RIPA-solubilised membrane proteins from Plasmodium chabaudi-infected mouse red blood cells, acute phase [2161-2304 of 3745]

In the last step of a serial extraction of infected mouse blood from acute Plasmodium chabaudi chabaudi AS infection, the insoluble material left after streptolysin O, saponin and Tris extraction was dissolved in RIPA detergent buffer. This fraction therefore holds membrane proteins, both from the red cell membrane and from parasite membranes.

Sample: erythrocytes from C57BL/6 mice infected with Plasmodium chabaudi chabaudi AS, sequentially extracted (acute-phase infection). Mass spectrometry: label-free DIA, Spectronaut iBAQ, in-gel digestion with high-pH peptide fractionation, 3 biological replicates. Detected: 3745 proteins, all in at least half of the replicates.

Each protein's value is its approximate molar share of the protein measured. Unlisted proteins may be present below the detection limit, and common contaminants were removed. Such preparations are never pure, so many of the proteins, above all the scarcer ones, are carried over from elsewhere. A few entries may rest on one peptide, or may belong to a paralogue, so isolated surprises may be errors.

Symbol	Name	Matched species	Abundance (ppm)	Detected in	Known location
PCHAS_1224000	conserved Plasmodium protein, unknown function	Plasmodium chabaudi	7.1	3/3	
PCHAS_1457700	sulfhydryl oxidase, putative	Plasmodium chabaudi	7.1	3/3	
Slc12a4	Solute carrier family 12 member 4	Mus musculus	7.1	3/3	cell membrane
Eps15	Epidermal growth factor receptor substrate 15	Mus musculus	7	3/3	cytoplasm and cell membrane
H2-Q7	H-2 class I histocompatibility antigen, Q7 alpha chain	Mus musculus	7	3/3	membrane
Psmc6	26S proteasome regulatory subunit 10B	Mus musculus	7	3/3	cytoplasm and nucleus
Pars2	Probable proline--tRNA ligase, mitochondrial	Mus musculus	7	3/3	mitochondrion
Eif3l	Eukaryotic translation initiation factor 3 subunit L	Mus musculus	7	3/3	cytoplasm
Lias	Lipoyl synthase, mitochondrial	Mus musculus	7	3/3	mitochondrion
Map4k5	Mitogen-activated protein kinase kinase kinase kinase 5	Mus musculus	6.9	3/3	cytoplasm
PCHAS_0102700	mitochondrial chaperone BCS1, putative	Plasmodium chabaudi	6.9	3/3	
PCHAS_1244700	RING zinc finger protein, putative	Plasmodium chabaudi	6.9	3/3	
PCHAS_1408600	carbamoyl phosphate synthetase, putative	Plasmodium chabaudi	6.9	3/3	
Farsa	Phenylalanine--tRNA ligase alpha subunit	Mus musculus	6.9	3/3	cytoplasm
Pcyt1b	Choline-phosphate cytidylyltransferase B	Mus musculus	6.9	3/3	endoplasmic reticulum and cytoplasm
Necap2	Adaptin ear-binding coat-associated protein 2	Mus musculus	6.9	3/3	cytoplasmic vesicle and clathrin-coated vesicle membrane
Adgre5	Adhesion G protein-coupled receptor E5	Mus musculus	6.9	3/3	cell membrane and secreted
PCHAS_0111700	6-cysteine protein	Plasmodium chabaudi	6.9	3/3	
PCHAS_1419600	tRNA (guanine(26)-N(2))-dimethyltransferase, putative	Plasmodium chabaudi	6.9	3/3	
Grtp1	Growth hormone-regulated TBC protein 1	Mus musculus	6.9	3/3	
mt-Nd2	NADH-ubiquinone oxidoreductase chain 2	Mus musculus	6.8	3/3	mitochondrion
Plec	Plectin	Mus musculus	6.8	2/3	cytoplasm and cytoskeleton
Lmna	Prelamin-A/C	Mus musculus	6.8	3/3	nucleus and nucleoplasm
Sqstm1	Sequestosome-1	Mus musculus	6.8	3/3	cytoplasmic vesicle and autophagosome
Rgs10	Regulator of G-protein signaling 10	Mus musculus	6.8	2/3	cytoplasm and cytosol
Galnt4	Polypeptide N-acetylgalactosaminyltransferase 4	Mus musculus	6.8	2/3	Golgi
Carmil2	Capping protein, Arp2/3 and myosin-I linker protein 2	Mus musculus	6.8	2/3	cytoplasm and cytoskeleton
Rps5	Small ribosomal subunit protein uS7	Mus musculus	6.8	3/3	cytoplasm and nucleus
Agpat2	1-acyl-sn-glycerol-3-phosphate acyltransferase beta	Mus musculus	6.7	2/3	endoplasmic reticulum
Fxn	Frataxin, mitochondrial	Mus musculus	6.7	3/3	mitochondrion and cytoplasm
PCHAS_1334900	conserved Plasmodium protein, unknown function	Plasmodium chabaudi	6.7	3/3	
Il1rap	Interleukin-1 receptor accessory protein	Mus musculus	6.7	3/3	cell membrane and secreted
Leprotl1	Leptin receptor overlapping transcript-like 1	Mus musculus	6.7	3/3	membrane
Q8VE95	UPF0598 protein C8orf82 homolog	Mus musculus	6.7	3/3	
Elovl7	Very long chain fatty acid elongase 7	Mus musculus	6.6	3/3	endoplasmic reticulum
Rbpms2	RNA-binding protein with multiple splicing 2	Mus musculus	6.6	2/3	cytoplasm and nucleus
PCHAS_1142300	conserved protein, unknown function	Plasmodium chabaudi	6.6	3/3	
Tmem208	Transmembrane protein 208	Mus musculus	6.6	2/3	endoplasmic reticulum
PCHAS_0201900	selenocysteine-specific elongation factor, putative	Plasmodium chabaudi	6.6	2/3	
PCHAS_1420900	dihydrolipoyllysine-residue succinyltransferase component of 2-oxoglutarate dehydrogenase complex, putative	Plasmodium chabaudi	6.6	3/3	
Romo1	Reactive oxygen species modulator 1	Mus musculus	6.6	2/3	mitochondrion
Zyx	Zyxin	Mus musculus	6.6	3/3	cytoplasm and cytoskeleton
Ltbp1	Latent-transforming growth factor beta-binding protein 1	Mus musculus	6.6	3/3	secreted and extracellular space
Ppm1l	Protein phosphatase 1L	Mus musculus	6.6	3/3	membrane
Mfsd8	Major facilitator superfamily domain-containing protein 8	Mus musculus	6.6	3/3	endosome membrane and lysosome
Kpnb1	Importin subunit beta-1	Mus musculus	6.6	3/3	cytoplasm and nucleus
FRRS1	Ferric-chelate reductase 1	Mus musculus	6.6	3/3	membrane
Ap3m1	AP-3 complex subunit mu-1	Mus musculus	6.5	3/3	Golgi and cytoplasmic vesicle membrane
PCHAS_1127700	polyadenylate-binding protein 3, putative	Plasmodium chabaudi	6.5	3/3	
Pusl1	tRNA pseudouridine synthase-like 1	Mus musculus	6.4	3/3	
PCHAS_1015700	coatomer subunit beta, putative	Plasmodium chabaudi	6.4	3/3	
Wwox	WW domain-containing oxidoreductase	Mus musculus	6.4	3/3	cytoplasm and nucleus
Mia3	Transport and Golgi organization protein 1 homolog	Mus musculus	6.4	3/3	endoplasmic reticulum
Eng	Endoglin	Mus musculus	6.4	3/3	cell membrane
PCHAS_1301500	fam-a protein	Plasmodium chabaudi	6.4	3/3	
Vta1	Vacuolar protein sorting-associated protein VTA1 homolog	Mus musculus	6.4	3/3	cytoplasm and endosome membrane
PCHAS_0726500	coatomer subunit zeta, putative	Plasmodium chabaudi	6.4	3/3	
PCHAS_1319500	syntaxin-6, putative	Plasmodium chabaudi	6.3	3/3	
Fbxo6	F-box only protein 6	Mus musculus	6.3	3/3	cytoplasm
Zdhhc18	Palmitoyltransferase ZDHHC18	Mus musculus	6.3	3/3	Golgi
Tmem163	Transmembrane protein 163	Mus musculus	6.3	3/3	cytoplasmic vesicle and secretory vesicle
PCHAS_0823300	ubiquitin-like protein, putative	Plasmodium chabaudi	6.3	3/3	
Vrk2	Serine/threonine-protein kinase VRK2	Mus musculus	6.3	3/3	cytoplasm and endoplasmic reticulum
Fndc3a	Fibronectin type-III domain-containing protein 3A	Mus musculus	6.3	2/3	Golgi
PCHAS_1120300	signal recognition particle subunit SRP68, putative	Plasmodium chabaudi	6.3	3/3	
Ap3s1	AP-3 complex subunit sigma-1	Mus musculus	6.3	3/3	Golgi and cytoplasmic vesicle membrane
PCHAS_0508200	chromodomain-helicase-DNA-binding protein 1, putative	Plasmodium chabaudi	6.3	3/3	
Cxcr4	C-X-C chemokine receptor type 4	Mus musculus	6.3	3/3	cell membrane and cell junction
Slc25a45	Solute carrier family 25 member 45	Mus musculus	6.3	3/3	mitochondrion
Rad23b	UV excision repair protein RAD23 homolog B	Mus musculus	6.3	3/3	nucleus and cytoplasm
PCHAS_0206700	novel putative transporter 1, putative	Plasmodium chabaudi	6.2	2/3	
Ccndbp1	Cyclin-D1-binding protein 1	Mus musculus	6.2	3/3	cytoplasm and nucleus
PCHAS_1137300	glideosome-associated connector, putative	Plasmodium chabaudi	6.2	3/3	
Angel2	Protein angel homolog 2	Mus musculus	6.2	3/3	
Hspa14	Heat shock 70 kDa protein 14	Mus musculus	6.2	2/3	cytoplasm and cytosol
Clta	Clathrin light chain A	Mus musculus	6.2	3/3	cytoplasmic vesicle membrane and membrane
Npc1	NPC intracellular cholesterol transporter 1	Mus musculus	6.2	3/3	late endosome membrane and lysosome
PCHAS_1106900	protein CAF40, putative	Plasmodium chabaudi	6.2	3/3	
Hspa1l	Heat shock 70 kDa protein 1-like	Mus musculus	6.2	2/3	
Gnb4	Guanine nucleotide-binding protein subunit beta-4	Mus musculus	6.2	2/3	
F10	Coagulation factor X	Mus musculus	6.2	3/3	secreted
Ecm1	Extracellular matrix protein 1	Mus musculus	6.1	3/3	secreted and extracellular space
PCHAS_1106200	rhomboid protease ROM4, putative	Plasmodium chabaudi	6.1	3/3	
Gart	Trifunctional purine biosynthetic protein adenosine-3	Mus musculus	6.1	3/3	
PCHAS_0811200	FHA domain protein, putative	Plasmodium chabaudi	6.1	3/3	
PCHAS_0836300	vacuolar protein sorting-associated protein 33, putative	Plasmodium chabaudi	6.1	3/3	
Eif3c	Eukaryotic translation initiation factor 3 subunit C	Mus musculus	6.1	3/3	cytoplasm
PCHAS_1021000	peptidyl-prolyl cis-trans isomerase, putative	Plasmodium chabaudi	6.1	3/3	
Sptlc1	Serine palmitoyltransferase 1	Mus musculus	6.1	3/3	endoplasmic reticulum
Ruvbl2	RuvB-like 2	Mus musculus	6.1	3/3	nucleus and nucleoplasm
PCHAS_0607200	conserved Plasmodium protein, unknown function	Plasmodium chabaudi	6.1	3/3	
Asah1	Acid ceramidase	Mus musculus	6.1	3/3	lysosome and secreted
Stradb	STE20-related kinase adapter protein beta	Mus musculus	6.1	3/3	nucleus and cytoplasm
Psmd14	26S proteasome non-ATPase regulatory subunit 14	Mus musculus	6.1	3/3	
PCHAS_1370700	fam-a protein	Plasmodium chabaudi	6	3/3	
Rab30	Ras-related protein Rab-30	Mus musculus	6	3/3	membrane and Golgi
PCHAS_1239000	divalent metal transporter, putative	Plasmodium chabaudi	6	3/3	
Stip1	Stress-induced-phosphoprotein 1	Mus musculus	6	3/3	cytoplasm and nucleus
PCHAS_1007900	chaperone protein DnaJ, putative	Plasmodium chabaudi	6	3/3	
Stxbp5	Syntaxin-binding protein 5	Mus musculus	6	3/3	cytoplasm and cell membrane
Prkaca	cAMP-dependent protein kinase catalytic subunit alpha	Mus musculus	6	3/3	cytoplasm and cell membrane
Eif3m	Eukaryotic translation initiation factor 3 subunit M	Mus musculus	5.9	3/3	cytoplasm
Acsl3	Fatty acid CoA ligase Acsl3	Mus musculus	5.9	3/3	mitochondrion and peroxisome
Rhoj	Rho-related GTP-binding protein RhoJ	Mus musculus	5.9	3/3	cell membrane
Gtpbp3	5-taurinomethyluridine-[tRNA] synthase subunit GTPB3, mitochondrial	Mus musculus	5.9	3/3	mitochondrion
Tyw1	S-adenosyl-L-methionine-dependent tRNA 4-demethylwyosine synthase TYW1	Mus musculus	5.9	3/3	
Gstz1	Maleylacetoacetate isomerase	Mus musculus	5.9	3/3	cytoplasm
PCHAS_1033100	CTP synthase, putative	Plasmodium chabaudi	5.9	3/3	
PCHAS_1130300	phosphoinositide phosphatase SAC1, putative	Plasmodium chabaudi	5.9	3/3	
Sike1	Suppressor of IKBKE 1	Mus musculus	5.9	2/3	cytoplasm
Myo1d	Unconventional myosin-Id	Mus musculus	5.8	3/3	cytoplasm and perikaryon
PCHAS_1355600	1-deoxy-D-xylulose 5-phosphate synthase, putative	Plasmodium chabaudi	5.8	3/3	
Rab13	Ras-related protein Rab-13	Mus musculus	5.8	2/3	cell membrane and cytoplasmic vesicle membrane
RTRAF	RNA transcription, translation and transport factor protein	Mus musculus	5.8	3/3	nucleus and cytoplasm
Gabarapl2	Gamma-aminobutyric acid receptor-associated protein-like 2	Mus musculus	5.8	2/3	cytoplasmic vesicle and autophagosome
Csnk1a1	Casein kinase I isoform alpha	Mus musculus	5.8	3/3	cytoplasm and cytoskeleton
Slc22a4	Solute carrier family 22 member 4	Mus musculus	5.8	3/3	apical cell membrane and mitochondrion
PCHAS_1411800	AP-1 complex subunit mu-1, putative	Plasmodium chabaudi	5.8	3/3	
Mtrf1l	Peptide chain release factor 1-like, mitochondrial	Mus musculus	5.7	3/3	mitochondrion
PCHAS_0311200	ribosomal protein L12, mitochondrial, putative	Plasmodium chabaudi	5.7	2/3	
Tor1aip1	Torsin-1A-interacting protein 1	Mus musculus	5.7	3/3	nucleus
PCHAS_1206600	AP2 domain transcription factor AP2-I, putative	Plasmodium chabaudi	5.7	3/3	
Noa1	Nitric oxide-associated protein 1	Mus musculus	5.7	3/3	mitochondrion
Kyat3	Kynurenine--oxoglutarate transaminase 3	Mus musculus	5.7	3/3	
Bri3	Membrane protein BRI3	Mus musculus	5.7	3/3	lysosome and cytoplasm
PCHAS_0923500	protein disulfide-isomerase, putative	Plasmodium chabaudi	5.7	3/3	
Spred2	Sprouty-related, EVH1 domain-containing protein 2	Mus musculus	5.7	3/3	cell membrane and cytoplasmic vesicle
Hsd17b11	Estradiol 17-beta-dehydrogenase 11	Mus musculus	5.7	2/3	endoplasmic reticulum and lipid droplet
C1galt1c1	C1GALT1-specific chaperone 1	Mus musculus	5.7	2/3	membrane
Ptpre	Receptor-type tyrosine-protein phosphatase epsilon	Mus musculus	5.6	3/3	cell membrane and cytoplasm
Dipk2a	Divergent protein kinase domain 2A	Mus musculus	5.6	3/3	Golgi and cytoplasmic vesicle
Hyal2	Hyaluronidase-2	Mus musculus	5.6	2/3	cell membrane
Dnm2	Dynamin-2	Mus musculus	5.6	3/3	cytoplasm and cytoskeleton
Fdft1	Squalene synthase	Mus musculus	5.6	2/3	endoplasmic reticulum
PCHAS_0213100	Plasmodium exported protein, unknown function	Plasmodium chabaudi	5.6	3/3	
Serpina1b	Alpha-1-antitrypsin 1-2	Mus musculus	5.6	2/3	secreted
Smap1	Stromal membrane-associated protein 1	Mus musculus	5.5	3/3	cell membrane
Grsf1	G-rich sequence factor 1	Mus musculus	5.5	2/3	mitochondrion
Usp9x	Ubiquitin carboxyl-terminal hydrolase 9X	Mus musculus	5.5	3/3	cytoplasm and cytosol
Gpc4	Glypican-4	Mus musculus	5.5	2/3	cell membrane and secreted
Herc6	E3 ISG15--protein ligase Herc6	Mus musculus	5.4	3/3	cytoplasm and cytosol
Serhl	Serine hydrolase-like protein	Mus musculus	5.4	3/3	cytoplasm and perinuclear region
Aimp1	Aminoacyl tRNA synthase complex-interacting multifunctional protein 1	Mus musculus	5.4	3/3	nucleus and cytoplasm
PCHAS_1233900	ATP-dependent RNA helicase DDX23, putative	Plasmodium chabaudi	5.4	3/3	